**Mtarc1 Mitochondrial amidoxime-reducing component 1, Mus musculus**

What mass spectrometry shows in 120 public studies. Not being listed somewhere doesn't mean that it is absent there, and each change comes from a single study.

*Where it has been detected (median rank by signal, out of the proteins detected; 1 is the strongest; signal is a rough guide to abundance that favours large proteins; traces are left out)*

  primary hepatocytes: no. 570 of 4900 (2 studies, 530 to 610)
  liver: no. 560 of 4500 (94 studies, middle half 440 to 840)
  hepatocytes: no. 860 of 3900 (5 studies, 230 to 1300)
  muscle: no. 950 of 3500 (1 study)
  gonadal white adipocytes: no. 1500 of 7600 (1 study)
  visceral adipose tissue: no. 2400 of 8700 (1 study)
  colon: no. 2700 of 9400 (2 studies, 2500 to 2900)
  subcutaneous adipose tissue: no. 2800 of 8700 (1 study)
  epididymal white adipose tissue: no. 2500 of 5500 (4 studies, 2100 to 3100)
  subcutaneous white adipose tissue: no. 3100 of 6900 (2 studies, 2100 to 4200)
  brown adipose tissue: no. 3200 of 6100 (3 studies, 2700 to 4500)
  embryonic fibroblasts: no. 3900 of 6400 (1 study)

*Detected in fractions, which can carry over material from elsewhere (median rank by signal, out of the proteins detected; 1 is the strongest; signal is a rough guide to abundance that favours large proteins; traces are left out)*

  liver, mitochondria: no. 180 of 1600 (7 studies, 110 to 340)
  liver, cytoplasm: no. 410 of 6600 (1 study)
  liver, membranes: no. 350 of 3500 (1 study)
  liver, nuclear extract: no. 870 of 6500 (1 study)
  primary hepatocytes, insoluble fraction: no. 540 of 2200 (1 study)
  striatum, synaptosomes: no. 2100 of 7800 (1 study)

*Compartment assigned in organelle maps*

  mitochondrion: liver

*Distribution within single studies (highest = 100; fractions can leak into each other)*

  liver 100, brain 11, kidney 5
  liver 100, kidney 43, brain 39
  liver 100, gonadal adipose tissue 24

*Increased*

  adenine-induced chronic kidney disease vs control diet, both vehicle-treated [tibial bone marrow of adult male C57BL/6JCrl mice]: 1.6× (n=5)
  NPLC0393 vs no NPLC0393, both with CCl4 [liver of male C57BL/6 mice]: 1.4× (n=3)
  4 weeks vs 1 week of age [liver of C57BL/6J mice]: 1.7× (n=10)
  p62 T352A knock-in vs p62 wild type, both with hepatocyte Atg7 knockout [cytoplasmic fraction of livers from 3-month-old C57BL/6 mice]: 1.9×
  24 h 2D culture of primary hepatocytes vs whole liver [primary hepatocytes isolated from liver of adult male C57BL/6NTac mice and 2D-cultured vs liver of adult male C57BL/6NTac mice]: 3.6× (n=8)
  cold (5 °C) vs thermoneutral (30 °C), 3 weeks [subcutaneous white adipose tissue of male C57BL/6J mice]: 2.8× (n=5)

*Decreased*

  8 weeks high-fat diet vs 8 weeks regular chow [epididymal visceral white adipose tissue of mice]: 5.5× (n=5)
  medium from Atg7 knockout adipocytes vs medium from wild type adipocytes, both on high-fat diet [medium conditioned for 24 h by gonadal white adipose tissue adipocytes from high-fat-diet-fed mice]: 1.8× (n=4)
  NRF1 knockout vs control [liver of adult C57BL/6 mice]: 1.8× (n=12)
  polypharmacy vs untreated control [liver of aged male C57BL/6J mice]: 1.6× (n=8)
  high-fat diet with ethanol in drinking water vs untreated [peptidisc membrane protein library from liver of mice]: 2.2× (n=3)
  hepatocyte-specific Atg7 knockout vs control [cytoplasmic fraction of livers from 3-month-old C57BL/6 mice]: 1.7×

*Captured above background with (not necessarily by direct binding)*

  GST-Zfp697 pull-down vs GST alone [GST pull-downs from nuclear extracts of livers of adult male C57BL/6N mice]: quantified only in GST-Zfp697 (n=3)
  anti-Z-AAT immunoprecipitation in PiZ mice vs in wild-type mice [anti-human alpha-1 antitrypsin immunoprecipitates from livers of male C57BL/6J mice]: 2.3× (n=4)

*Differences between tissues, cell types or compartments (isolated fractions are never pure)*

  cTECs vs mTECs [Mus musculus]: 2.4× lower (n=3)
  kidney vs brain [Mus musculus]: 2× lower (n=2)
  kidney vs liver, ZT4 [Mus musculus nuclear extract]: 67× lower (n=3)
  kidney vs liver, ZT10 [Mus musculus nuclear extract]: quantified only in Liver ZT10 (n=3)
  liver vs brain [Mus musculus]: 9× higher (n=2)
  liver vs brain [Mus musculus]: 2.6× higher (n=2)
  lung vs liver [Mus musculus membranes]: quantified only in Liver untreated (n=3)
  lung vs liver, ZT7 [Mus musculus nuclear extract]: quantified only in Liver ZT7 (n=3)